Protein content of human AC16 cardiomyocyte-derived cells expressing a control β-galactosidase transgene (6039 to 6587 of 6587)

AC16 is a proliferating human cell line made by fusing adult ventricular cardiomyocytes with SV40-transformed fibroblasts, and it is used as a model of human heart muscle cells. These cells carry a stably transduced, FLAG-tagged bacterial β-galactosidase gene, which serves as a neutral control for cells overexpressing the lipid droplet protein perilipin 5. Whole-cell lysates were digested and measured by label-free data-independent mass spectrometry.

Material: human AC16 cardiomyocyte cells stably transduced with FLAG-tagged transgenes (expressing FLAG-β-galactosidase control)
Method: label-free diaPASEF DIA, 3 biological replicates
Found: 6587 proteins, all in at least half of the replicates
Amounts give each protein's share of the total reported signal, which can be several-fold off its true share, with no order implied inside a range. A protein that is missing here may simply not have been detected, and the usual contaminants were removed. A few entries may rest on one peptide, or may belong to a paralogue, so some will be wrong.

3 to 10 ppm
ABHD5 (1-acylglycerol-3-phosphate O-acyltransferase ABHD5); ABLIM1 (Actin-binding LIM protein 1); ABRAXAS1 (BRCA1-A complex subunit Abraxas 1); ADNP2 (Activity-dependent neuroprotector homeobox protein 2); AGAP1 (Arf-GAP with GTPase, ANK repeat and PH domain-containing protein 1); AGO3 (Protein argonaute-3); AIG1 (Androgen-induced gene 1 protein); ALDH5A1 (Succinate-semialdehyde dehydrogenase, mitochondrial); ALS2 (Alsin); AMACR (Alpha-methylacyl-CoA racemase); AMBRA1 (Activating molecule in BECN1-regulated autophagy protein 1); ANKRD16 (Ankyrin repeat domain-containing protein 16); AP1G2 (AP-1 complex subunit gamma-like 2); ARG1 (Arginase-1); ARHGAP19 (Rho GTPase-activating protein 19); ARHGAP21 (Rho GTPase-activating protein 21); ARHGEF26 (Rho guanine nucleotide exchange factor 26); ARHGEF40 (Rho guanine nucleotide exchange factor 40).
ARID4A (AT-rich interactive domain-containing protein 4A); ARL14EP (ARL14 effector protein); ARL6 (ADP-ribosylation factor-like protein 6); ARV1 (Protein ARV1); ATAD2 (ATPase family AAA domain-containing protein 2); ATG4A (Cysteine protease ATG4A); ATG4C (Cysteine protease ATG4C); ATRN (Attractin); BAIAP2L1 (BAR/IMD domain-containing adapter protein 2-like 1); BBS7 (BBSome complex member BBS7); BCORL1 (BCL-6 corepressor-like protein 1); BICRA (BRD4-interacting chromatin-remodeling complex-associated protein); BLTP2 (Bridge-like lipid transfer protein family member 2); BLTP3B (Bridge-like lipid transfer protein family member 3B); BLZF1 (Golgin-45); BMI1 (Polycomb complex protein BMI-1); BRWD1 (Bromodomain and WD repeat-containing protein 1); BSCL2 (Seipin).
C12orf57 (Protein C10); C2orf76 (UPF0538 protein C2orf76); C3 (Complement C3); C5orf34 (Uncharacterized protein C5orf34); C6orf47 (Uncharacterized protein C6orf47); CA13 (Carbonic anhydrase 13); CADM1 (Cell adhesion molecule 1); CAMK1D (Calcium/calmodulin-dependent protein kinase type 1D); CAPN15 (Calpain-15); CCDC102A (Coiled-coil domain-containing protein 102A); CCDC106 (Coiled-coil domain-containing protein 106); CCDC14 (Coiled-coil domain-containing protein 14); CCDC186 (Coiled-coil domain-containing protein 186); CCDC71L (Coiled-coil domain-containing protein 71L); CCDC82 (Coiled-coil domain-containing protein 82); CCDC90B (Coiled-coil domain-containing protein 90B, mitochondrial); CCNT2 (Cyclin-T2); CDK17 (Cyclin-dependent kinase 17).
CENPN (Centromere protein N); CENPO (Centromere protein O); CENPT (Centromere protein T); CENPV (Centromere protein V); CEP135 (Centrosomal protein of 135 kDa); CEP170B (Centrosomal protein of 170 kDa protein B); CEP350 (Centrosome-associated protein 350); CEP76 (Centrosomal protein of 76 kDa); CHD6 (Chromodomain-helicase-DNA-binding protein 6); CIB1 (Calcium and integrin-binding protein 1); CLK1 (Dual specificity protein kinase CLK1); CLMN (Calmin); CLUAP1 (Clusterin-associated protein 1); CNTROB (Centrobin); COA1 (Cytochrome c oxidase assembly factor 1 homolog); COBLL1 (Cordon-bleu protein-like 1); COL7A1 (Collagen alpha-1(VII) chain); COX11 (Cytochrome c oxidase assembly protein COX11, mitochondrial).
COX6B1 (Cytochrome c oxidase subunit 6B1); CPAP (Centrosomal P4.1-associated protein); CPEB4 (Cytoplasmic polyadenylation element-binding protein 4); CPNE8 (Copine-8); CRBN (Protein cereblon); CREB5 (Cyclic AMP-responsive element-binding protein 5); CRELD1 (Protein disulfide isomerase CRELD1); CSNK1G2 (Casein kinase I isoform gamma-2); CYLD (Ubiquitin carboxyl-terminal hydrolase CYLD); DBF4 (Protein DBF4 homolog A); DEPDC1 (DEP domain-containing protein 1A); DESI2 (Deubiquitinase DESI2); DNA2 (DNA replication ATP-dependent helicase/nuclease DNA2); DNAAF2 (Protein kintoun); DPF3 (Zinc finger protein DPF3); DPH7 (Diphthine methyltransferase); DPYSL4 (Dihydropyrimidinase-related protein 4); DTNB (Dystrobrevin beta).
DYNC2I1 (Cytoplasmic dynein 2 intermediate chain 1); DYNC2LI1 (Cytoplasmic dynein 2 light intermediate chain 1); DYNLT3 (Dynein light chain Tctex-type 3); E2F4 (Transcription factor E2F4); E2F6 (Transcription factor E2F6); EAF1 (ELL-associated factor 1); EDIL3 (EGF-like repeat and discoidin I-like domain-containing protein 3); EFNB1 (Ephrin-B1); EFR3A (Protein EFR3 homolog A); EP400P1 (Putative EP400-like protein); EPB41L3 (Band 4.1-like protein 3); ERBB2 (Receptor tyrosine-protein kinase erbB-2); ESRRA (Steroid hormone receptor ERR1); EVI5L (EVI5-like protein); FAM193A (Protein FAM193A); FAM234B (Protein FAM234B); FAM98C (Protein FAM98C); FANCL (E3 ubiquitin-protein ligase FANCL).
FAS (Tumor necrosis factor receptor superfamily member 6); FBXO38 (F-box only protein 38); FGFR1OP2 (FGFR1 oncogene partner 2); FUT11 (GDP-fucose protein O-fucosyltransferase 4); FYN (Tyrosine-protein kinase Fyn); GATA4 (Transcription factor GATA-4); GATC (Glutamyl-tRNA(Gln) amidotransferase subunit C, mitochondrial); GDAP2 (Ganglioside-induced differentiation-associated protein 2); GDPGP1 (GDP-D-glucose phosphorylase 1); GKAP1 (G kinase-anchoring protein 1); GLI3 (Transcriptional activator GLI3); GMEB2 (Glucocorticoid modulatory element-binding protein 2); GPATCH2L (G patch domain-containing protein 2-like); GPBP1L1 (Vasculin-like protein 1); GPRIN1 (G protein-regulated inducer of neurite outgrowth 1); GRB10 (Growth factor receptor-bound protein 10); GSDMA (Gasdermin-A); GZF1 (GDNF-inducible zinc finger protein 1).
HASPIN (Serine/threonine-protein kinase haspin); HECTD4 (Probable E3 ubiquitin-protein ligase HECTD4); HELB (DNA helicase B); HERPUD2 (Homocysteine-responsive endoplasmic reticulum-resident ubiquitin-like domain member 2 protein); HMBOX1 (Homeobox-containing protein 1); HSPG2 (Basement membrane-specific heparan sulfate proteoglycan core protein); IFT122 (Intraflagellar transport protein 122 homolog); IFT140 (Intraflagellar transport protein 140 homolog); IFT172 (Intraflagellar transport protein 172 homolog); IFT52 (Intraflagellar transport protein 52 homolog); IFT57 (Intraflagellar transport protein 57 homolog); IFT70A (Intraflagellar transport protein 70A); IFT80 (Intraflagellar transport protein 80 homolog); ING5 (Inhibitor of growth protein 5); INIP (SOSS complex subunit C); INO80B (INO80 complex subunit B); IP6K1 (Inositol hexakisphosphate kinase 1); IQCB1 (IQ calmodulin-binding motif-containing protein 1).
ITGB1BP1 (Integrin beta-1-binding protein 1); ITGB5 (Integrin beta-5); JADE1 (Protein Jade-1); JADE2 (E3 ubiquitin-protein ligase Jade-2); KAT14 (Cysteine-rich protein 2-binding protein); KAT6A (Histone acetyltransferase KAT6A); KAZN (Kazrin); KBTBD4 (Kelch repeat and BTB domain-containing protein 4); KCNAB2 (Voltage-gated potassium channel subunit beta-2); KDELR2 (ER lumen protein-retaining receptor 2); KIAA0586 (Protein TALPID3); KLF13 (Krueppel-like factor 13); KLHL26 (Kelch-like protein 26); KLHL42 (Kelch-like protein 42); KPTN (KICSTOR complex protein kaptin); LARP1B (La-related protein 1B); LGALSL (Galectin-related protein); LIN7A (Protein lin-7 homolog A).
LOXL2 (Lysyl oxidase homolog 2); LRRC8B (Volume-regulated anion channel subunit LRRC8B); LSM11 (U7 snRNA-associated Sm-like protein LSm11); MANBAL (Protein MANBAL); MAP2K5 (Dual specificity mitogen-activated protein kinase kinase 5); MAP3K4 (Mitogen-activated protein kinase kinase kinase 4); MAPK12 (Mitogen-activated protein kinase 12); MAPK1IP1L (MAPK-interacting and spindle-stabilizing protein-like); MAPKAPK3 (MAP kinase-activated protein kinase 3); MAPRE3 (Microtubule-associated protein RP/EB family member 3); MBD1 (Methyl-CpG-binding domain protein 1); MBTPS1 (Membrane-bound transcription factor site-1 protease); MCRIP2 (MAPK regulated corepressor interacting protein 2); MDFIC (MyoD family inhibitor domain-containing protein); MED21 (Mediator of RNA polymerase II transcription subunit 21); METTL17 (Ribosome assembly protein METTL17, mitochondrial); MGMT (Methylated-DNA--protein-cysteine methyltransferase); MIEF1 (Mitochondrial dynamics protein MIEF1).
MKRN1 (E3 ubiquitin-protein ligase makorin-1); MLLT3 (Protein AF-9); MLXIP (MLX-interacting protein); MNT (Max-binding protein MNT); MPHOSPH8 (M-phase phosphoprotein 8); MRNIP (MRN complex-interacting protein); MRS2 (Magnesium transporter MRS2 homolog, mitochondrial); MSL3 (MSL complex subunit 3); MTBP (Mdm2-binding protein); MTHFR (Methylenetetrahydrofolate reductase (NADPH)); MTNAP1 (Mitochondrial nucleoid-associated protein 1); MYBL2 (Myb-related protein B); MYO19 (Unconventional myosin-XIX); MYO5A (Unconventional myosin-Va); NABP2 (SOSS complex subunit B1); NCAM1 (Neural cell adhesion molecule 1); NCOA3 (Nuclear receptor coactivator 3); NCR3LG1 (Natural cytotoxicity triggering receptor 3 ligand 1).
NDUFAF6 (NADH dehydrogenase (ubiquinone) complex I, assembly factor 6); NEK1 (Serine/threonine-protein kinase Nek1); NEK2 (Serine/threonine-protein kinase Nek2); NEK4 (Serine/threonine-protein kinase Nek4); NEO1 (Neogenin); NFATC3 (Nuclear factor of activated T-cells, cytoplasmic 3); NFKBIL1 (NF-kappa-B inhibitor-like protein 1); NHLRC3 (NHL repeat-containing protein 3); NMRAL1 (NmrA-like family domain-containing protein 1); NOL4L (Nucleolar protein 4-like); OCIAD2 (OCIA domain-containing protein 2); ORC1 (Origin recognition complex subunit 1); OTUD3 (OTU domain-containing protein 3); PBX3 (Pre-B-cell leukemia transcription factor 3); PCGF3 (Polycomb group RING finger protein 3); PDSS1 (All trans-polyprenyl-diphosphate synthase PDSS1); PGK2 (Phosphoglycerate kinase 2); PHLDB3 (Pleckstrin homology-like domain family B member 3).
PICK1 (PRKCA-binding protein); PIGN (GPI ethanolamine phosphate transferase 1); PIGQ (Phosphatidylinositol N-acetylglucosaminyltransferase subunit Q); PINX1 (PIN2/TERF1-interacting telomerase inhibitor 1); PLAT (Tissue-type plasminogen activator); PLCD3 (1-phosphatidylinositol 4,5-bisphosphate phosphodiesterase delta-3); PLD1 (Phospholipase D1); PLEK2 (Pleckstrin-2); PLEKHM2 (Pleckstrin homology domain-containing family M member 2); POC5 (Centrosomal protein POC5); POGK (Pogo transposable element with KRAB domain); POLK (DNA polymerase kappa); POMGNT1 (Protein O-linked-mannose beta-1,2-N-acetylglucosaminyltransferase 1); PPCDC (Phosphopantothenoylcysteine decarboxylase); PPP1R9B (Neurabin-2); PRDM10 (PR domain zinc finger protein 10); PRDM15 (PR domain zinc finger protein 15); PRELID1 (PRELI domain-containing protein 1, mitochondrial).
PRELID3B (PRELI domain containing protein 3B); PRKAB2 (5'-AMP-activated protein kinase subunit beta-2); PRKAR2B (cAMP-dependent protein kinase type II-beta regulatory subunit); PRMT6 (Protein arginine N-methyltransferase 6); PROSER2 (Proline and serine-rich protein 2); PSEN2 (Presenilin-2); PTGR3 (Prostaglandin reductase 3); PTS (6-pyruvoyl tetrahydrobiopterin synthase); R3HCC1L (Coiled-coil domain-containing protein R3HCC1L); RAB11FIP2 (Rab11 family-interacting protein 2); RAB27B (Ras-related protein Rab-27B); RAB28 (Ras-related protein Rab-28); RAB3A (Ras-related protein Rab-3A); RAB3D (Ras-related protein Rab-3D); RAB3IP (Rab-3A-interacting protein); RAI1 (Retinoic acid-induced protein 1); RALGAPA1 (Ral GTPase-activating protein subunit alpha-1); RANGRF (Ran guanine nucleotide release factor).
RASA2 (Ras GTPase-activating protein 2); RASSF7 (Ras association domain-containing protein 7); RAVER2 (Ribonucleoprotein PTB-binding 2); RBFA (Putative ribosome-binding factor A, mitochondrial); RBL2 (Retinoblastoma-like protein 2); RBM15B (Putative RNA-binding protein 15B); RBM45 (RNA-binding protein 45); RBM47 (RNA-binding protein 47); RBM4B (RNA-binding protein 4B); REEP2 (Receptor expression-enhancing protein 2); REPIN1 (DNA-binding protein REPIN1); RERE (Arginine-glutamic acid dipeptide repeats protein); RGPD2 (RANBP2-like and GRIP domain-containing protein 2); RHOBTB3 (Rho-related BTB domain-containing protein 3); RLIM (E3 ubiquitin-protein ligase RLIM); RNASEL (2-5A-dependent ribonuclease); RNF13 (E3 ubiquitin-protein ligase RNF13); RNF34 (E3 ubiquitin-protein ligase RNF34).
ROBO1 (Roundabout homolog 1); RPS6KC1 (Ribosomal protein S6 kinase delta-1); RPUSD4 (Pseudouridylate synthase RPUSD4, mitochondrial); RRP8 (Ribosomal RNA-processing protein 8); RSPRY1 (RING finger and SPRY domain-containing protein 1); RTL6 (Retrotransposon Gag-like protein 6); RUFY3 (Protein RUFY3); RWDD2B (RWD domain-containing protein 2B); S100A14 (Protein S100-A14); S100A9 (Protein S100-A9); SAC3D1 (SAC3 domain-containing protein 1); SCYL3 (Protein-associating with the carboxyl-terminal domain of ezrin); SDHAF2 (Succinate dehydrogenase assembly factor 2, mitochondrial); SDR39U1 (Epimerase family protein SDR39U1); SENP2 (Sentrin-specific protease 2); SENP6 (Sentrin-specific protease 6); SEPHS2 (Selenide, water dikinase 2); SEPTIN5 (Septin-5).
SESTD1 (SEC14 domain and spectrin repeat-containing protein 1); SETMAR (Histone-lysine N-methyltransferase SETMAR); SFR1 (Swi5-dependent recombination DNA repair protein 1 homolog); SGK3 (Serine/threonine-protein kinase Sgk3); SH3PXD2A (SH3 and PX domain-containing protein 2A); SHQ1 (Protein SHQ1 homolog); SINHCAF (SIN3-HDAC complex-associated factor); SIRT7 (NAD-dependent protein deacetylase sirtuin-7); SLC1A3 (Excitatory amino acid transporter 1); SLC25A51 (Mitochondrial nicotinamide adenine dinucleotide transporter SLC25A51); SLC35A1 (CMP-sialic acid transporter); SLC35F6 (Solute carrier family 35 member F6); SLFN5 (Schlafen family member 5); SLX4IP (Protein SLX4IP); SMAD1 (Mothers against decapentaplegic homolog 1); SMIM8 (Small integral membrane protein 8); SNAP25 (Synaptosomal-associated protein 25); SNAPC1 (snRNA-activating protein complex subunit 1).
SNAPC4 (snRNA-activating protein complex subunit 4); SNCA (Alpha-synuclein); SNRNP48 (U11/U12 small nuclear ribonucleoprotein 48 kDa protein); SP1 (Transcription factor Sp1); SPPL2B (Signal peptide peptidase-like 2B); SREK1IP1 (Protein SREK1IP1); SRRD (SRR1-like protein); SSBP4 (Single-stranded DNA-binding protein 4); SSX2IP (Afadin- and alpha-actinin-binding protein); STARD3 (StAR-related lipid transfer protein 3); STK35 (Serine/threonine-protein kinase 35); STRADA (STE20-related kinase adapter protein alpha); SUSD5 (Sushi domain-containing protein 5); SYNE3 (Nesprin-3); SYTL4 (Synaptotagmin-like protein 4); TAF11 (Transcription initiation factor TFIID subunit 11); TAF13 (Transcription initiation factor TFIID subunit 13); TAF1A (TATA box-binding protein-associated factor RNA polymerase I subunit A).
TAF1C (TATA box-binding protein-associated factor RNA polymerase I subunit C); TATDN3 (Deoxyribonuclease TATDN3); TBC1D8B (TBC1 domain family member 8B); TBX3 (T-box transcription factor TBX3); TCF20 (Transcription factor 20); TCF7L2 (Transcription factor 7-like 2); TECPR2 (Tectonin beta-propeller repeat-containing protein 2); TENT2 (Poly(A) RNA polymerase GLD2); TENT4A (Terminal nucleotidyltransferase 4A); TFAP2A (Transcription factor AP-2-alpha); TFDP3 (Transcription factor Dp family member 3); THTPA (Thiamine-triphosphatase); TICRR (Treslin); TIMM8B (Mitochondrial import inner membrane translocase subunit Tim8 B); TMEM120A (Transmembrane protein 120A); TMOD2 (Tropomodulin-2); TMT1B (Thiol S-methyltransferase TMT1B); TNRC18 (Trinucleotide repeat-containing gene 18 protein).
TP53I11 (Tumor protein p53-inducible protein 11); TPGS1 (Tubulin polyglutamylase complex subunit 1); TRAF3IP1 (TRAF3-interacting protein 1); TRAPPC10 (Trafficking protein particle complex subunit 10); TRIM13 (E3 ubiquitin-protein ligase TRIM13); TRIM44 (Tripartite motif-containing protein 44); TRMT2B (tRNA (uracil-5-)-methyltransferase homolog B); TRPC4AP (Short transient receptor potential channel 4-associated protein); TSHZ3 (Teashirt homolog 3); TTC7B (Tetratricopeptide repeat protein 7B); TTC8 (Tetratricopeptide repeat protein 8); TUBD1 (Tubulin delta chain); TUBE1 (Tubulin epsilon chain); UBN1 (Ubinuclein-1); UBOX5 (RING finger protein 37); UBXN8 (UBX domain-containing protein 8); ULK1 (Serine/threonine-protein kinase ULK1); UNC50 (Protein unc-50 homolog).
UNC93B1 (Protein unc-93 homolog B1); UQCC4 (Ubiquinol-cytochrome c reductase complex assembly factor 4); USP30 (Ubiquitin carboxyl-terminal hydrolase 30); USP36 (Ubiquitin carboxyl-terminal hydrolase 36); WDR25 (WD repeat-containing protein 25); WDR35 (WD repeat-containing protein 35); WDR45 (WD repeat domain phosphoinositide-interacting protein 4); WDR83 (WD repeat domain-containing protein 83); WDR89 (WD repeat-containing protein 89); WEE1 (Wee1-like protein kinase); YJU2B (Probable splicing factor YJU2B); ZBED5 (Zinc finger BED domain-containing protein 5); ZBTB33 (Transcriptional regulator Kaiso); ZBTB40 (Zinc finger and BTB domain-containing protein 40); ZBTB9 (Zinc finger and BTB domain-containing protein 9); ZC3H3 (Zinc finger CCCH domain-containing protein 3); ZCCHC10 (Zinc finger CCHC domain-containing protein 10); ZDHHC5 (Palmitoyltransferase ZDHHC5).
ZFHX4 (Zinc finger homeobox protein 4); ZFP36L2 (mRNA decay activator protein ZFP36L2); ZFP64 (Zinc finger protein 64); ZKSCAN4 (Zinc finger protein with KRAB and SCAN domains 4); ZNF146 (Zinc finger protein OZF); ZNF185 (Zinc finger protein 185); ZNF324 (Zinc finger protein 324A); ZNF362 (Zinc finger protein 362); ZNF385A (Zinc finger protein 385A); ZNF462 (Zinc finger protein 462); ZNF507 (Zinc finger protein 507); ZNF581 (Zinc finger protein 581); ZNF646 (Zinc finger protein 646); ZNF691 (Zinc finger protein 691); ZNF703 (Zinc finger protein 703); ZNF8 (Zinc finger protein 8); ZNHIT1 (Zinc finger HIT domain-containing protein 1).

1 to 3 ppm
AASDH (Beta-alanine-activating enzyme); ADAM15 (Disintegrin and metalloproteinase domain-containing protein 15); ADCY9 (Adenylate cyclase type 9); ADSS1 (Adenylosuccinate synthetase isozyme 1); AFF1 (AF4/FMR2 family member 1); ALKBH8 (tRNA (carboxymethyluridine(34)-5-O)-methyltransferase ALKBH8); ANKRD44 (Serine/threonine-protein phosphatase 6 regulatory ankyrin repeat subunit B); ARHGAP26 (Rho GTPase-activating protein 26); ARID5B (AT-rich interactive domain-containing protein 5B); ARL13B (ADP-ribosylation factor-like protein 13B); ASRGL1 (Isoaspartyl peptidase/L-asparaginase); ASXL1 (Polycomb group protein ASXL1); ATXN7L3 (Ataxin-7-like protein 3); AZI2 (5-azacytidine-induced protein 2); BACH1 (Transcription regulator protein BACH1); BBS1 (BBSome complex member BBS1); CACHD1 (VWFA and cache domain-containing protein 1); CASP8AP2 (CASP8-associated protein 2); CBX2 (Chromobox protein homolog 2); CDKN1B (Cyclin-dependent kinase inhibitor 1B); CEP152 (Centrosomal protein of 152 kDa); CERS1 (Ceramide synthase 1); CHFR (E3 ubiquitin-protein ligase CHFR); CLTCL1 (Clathrin heavy chain 2); COP1 (E3 ubiquitin-protein ligase COP1); COX10 (Protoheme IX farnesyltransferase, mitochondrial); CSPP1 (Centrosome and spindle pole-associated protein 1).
DCAF10 (DDB1- and CUL4-associated factor 10); DCAF12 (DDB1- and CUL4-associated factor 12); DEPDC1B (DEP domain-containing protein 1B); DOK1 (Docking protein 1); DPY30 (Protein dpy-30 homolog); DYNLT2B (Dynein light chain Tctex-type protein 2B); E4F1 (Transcription factor E4F1); EBAG9 (Receptor-binding cancer antigen expressed on SiSo cells); ELOVL2 (Very long chain fatty acid elongase 2); FAHD2B (Oxaloacetate tautomerase FAHD2B, mitochondrial); FAM171A2 (Protein FAM171A2); FAM241A (Uncharacterized protein FAM241A); FCGRT (IgG receptor FcRn large subunit p51); FCHSD2 (F-BAR and double SH3 domains protein 2); FGD1 (FYVE, RhoGEF and PH domain-containing protein 1); FHIP1B (FHF complex subunit HOOK-interacting protein 1B); FPGT (Fucose-1-phosphate guanylyltransferase); FSAF1 (40S small subunit processome assembly factor 1); GLRX2 (Glutaredoxin-2, mitochondrial); GORAB (RAB6-interacting golgin); GPCPD1 (Glycerophosphocholine phosphodiesterase GPCPD1); H2AC18 (Histone H2A type 2-A); H3-3A (Histone H3.3); HYI (Putative hydroxypyruvate isomerase); ITPKC (Inositol-trisphosphate 3-kinase C); KATNBL1 (KATNB1-like protein 1); KDM8 (Bifunctional peptidase and arginyl-hydroxylase JMJD5).
KIF18A (Kinesin-like protein KIF18A); KLF5 (Krueppel-like factor 5); KMT2B (Histone-lysine N-methyltransferase 2B); KPNA5 (Importin subunit alpha-6); LACC1 (Purine nucleoside phosphorylase LACC1); LAMB3 (Laminin subunit beta-3); LRIF1 (Ligand-dependent nuclear receptor-interacting factor 1); LRRC42 (Leucine-rich repeat-containing protein 42); LY6K (Lymphocyte antigen 6K); MAGI1 (Membrane-associated guanylate kinase, WW and PDZ domain-containing protein 1); MAGI3 (Membrane-associated guanylate kinase, WW and PDZ domain-containing protein 3); MAST4 (Microtubule-associated serine/threonine-protein kinase 4); MED11 (Mediator of RNA polymerase II transcription subunit 11); MLLT10 (Protein AF-10); MLX (Max-like protein X); MLYCD (Malonyl-CoA decarboxylase, mitochondrial); MTF2 (Metal-response element-binding transcription factor 2); MTRF1 (Peptide chain release factor 1, mitochondrial); N4BP2 (NEDD4-binding protein 2); NDFIP1 (NEDD4 family-interacting protein 1); NIN (Ninein); NOL8 (Nucleolar protein 8); NRP2 (Neuropilin-2); OGFRL1 (Opioid growth factor receptor-like protein 1); OSCP1 (Protein OSCP1); PAN3 (PAN2-PAN3 deadenylation complex subunit PAN3); PHIP (PH-interacting protein).
PKP3 (Plakophilin-3); PLCB4 (1-phosphatidylinositol 4,5-bisphosphate phosphodiesterase beta-4); POLR3GL (DNA-directed RNA polymerase III subunit RPC7-like); PPDPF (Pancreatic progenitor cell differentiation and proliferation factor); PUSL1 (tRNA pseudouridine synthase-like 1); RAD54L (DNA repair and recombination protein RAD54-like); REST (RE1-silencing transcription factor); RNF168 (E3 ubiquitin-protein ligase RNF168); RNF169 (E3 ubiquitin-protein ligase RNF169); RSAD1 (Radical S-adenosyl methionine domain-containing protein 1, mitochondrial); RTKN (Rhotekin); SALL2 (Sal-like protein 2); SCAPER (S phase cyclin A-associated protein in the endoplasmic reticulum); SDHAF3 (Succinate dehydrogenase assembly factor 3, mitochondrial); SECISBP2 (Selenocysteine insertion sequence-binding protein 2); SENP5 (Sentrin-specific protease 5); SLC12A6 (Solute carrier family 12 member 6); SLC23A2 (Solute carrier family 23 member 2); SLC25A14 (Brain mitochondrial carrier protein 1); SLC25A26 (Mitochondrial S-adenosylmethionine carrier protein); SNRNP35 (U11/U12 small nuclear ribonucleoprotein 35 kDa protein); SP110 (Sp110 nuclear body protein); SP4 (Transcription factor Sp4); ST7 (Suppressor of tumorigenicity 7 protein); SYS1 (Protein SYS1 homolog); TAB3 (TGF-beta-activated kinase 1 and MAP3K7-binding protein 3); TADA2A (Transcriptional adapter 2-alpha).
TANK (TRAF family member-associated NF-kappa-B activator); TASOR2 (Protein TASOR 2); TCF4 (Transcription factor 4); TENT5A (Terminal nucleotidyltransferase 5A); TEPSIN (AP-4 complex accessory subunit Tepsin); TFDP2 (Transcription factor Dp-2); THAP4 (Peroxynitrite isomerase THAP4); TMEM14B (Transmembrane protein 14B); TNFRSF12A (Tumor necrosis factor receptor superfamily member 12A); TPRN (Taperin); TROAP (Tastin); UBA52 (Ubiquitin-ribosomal protein eL40 fusion protein); USP38 (Ubiquitin carboxyl-terminal hydrolase 38); USP6NL (USP6 N-terminal-like protein); WWP1 (NEDD4-like E3 ubiquitin-protein ligase WWP1); ZBTB12 (Zinc finger and BTB domain-containing protein 12); ZBTB17 (Zinc finger and BTB domain-containing protein 17); ZBTB24 (Zinc finger and BTB domain-containing protein 24); ZC3H10 (Zinc finger CCCH domain-containing protein 10); ZDHHC20 (Palmitoyltransferase ZDHHC20); ZFHX3 (Zinc finger homeobox protein 3); ZFYVE26 (Zinc finger FYVE domain-containing protein 26); ZNF106 (Zinc finger protein 106); ZNF121 (Zinc finger protein 121); ZNF668 (Zinc finger protein 668); ZNF730 (Putative zinc finger protein 730); ZNF740 (Zinc finger protein 740).
ZNF770 (Zinc finger protein 770).

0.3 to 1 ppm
ARHGAP11A (Rho GTPase-activating protein 11A); CEP112 (Centrosomal protein of 112 kDa); E2F7 (Transcription factor E2F7); EDARADD (Ectodysplasin-A receptor-associated adapter protein); FAM117B (Protein FAM117B); HAPSTR1 (HUWE1-associated protein modifying stress responses 1); LPIN3 (Phosphatidate phosphatase LPIN3); LZTS2 (Leucine zipper putative tumor suppressor 2); PDK2 ([Pyruvate dehydrogenase (acetyl-transferring)] kinase isozyme 2, mitochondrial); RFWD3 (E3 ubiquitin-protein ligase RFWD3); RHBDD1 (Rhomboid-related protein 4); RTEL1 (Regulator of telomere elongation helicase 1); SUPT4H1 (Transcription elongation factor SPT4); TENM3 (Teneurin-3); UBXN2B (UBX domain-containing protein 2B); ZMYM6 (Zinc finger MYM-type protein 6); ZMYND11 (Zinc finger MYND domain-containing protein 11).

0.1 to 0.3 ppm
TOR3A (Torsin-3A).